## DnaJ heat shock protein family (Hsp40) member A2b (dnaja2b), Danio rerio [A5WVI9]

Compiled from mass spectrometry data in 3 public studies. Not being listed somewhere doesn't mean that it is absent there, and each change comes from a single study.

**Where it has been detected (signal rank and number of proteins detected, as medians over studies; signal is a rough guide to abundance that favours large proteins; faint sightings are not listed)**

• eye  no. 1000 of 2700 (1 study)
• PAC2 cells  no. 1800 of 6400 (1 study)
• larva  no. 3000 of 6000 (1 study)